== peptidylprolyl isomerase (PF3D7_0510200) in Plasmodium falciparum ==

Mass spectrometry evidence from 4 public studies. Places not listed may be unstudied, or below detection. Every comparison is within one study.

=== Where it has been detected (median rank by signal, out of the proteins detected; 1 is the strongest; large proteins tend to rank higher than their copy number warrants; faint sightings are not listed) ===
- gametocytes  no. 1700 of 4300 (1 study)
- cultured cells  no. 1700 of 3800 (2 studies, 1400 to 2100)
- cultured cells (Plasmodium falciparum with Homo sapiens)  no. 1500 of 2500 (1 study)
- asexual blood stage (Plasmodium falciparum with Homo sapiens)  no. 4100 of 5900 (1 study)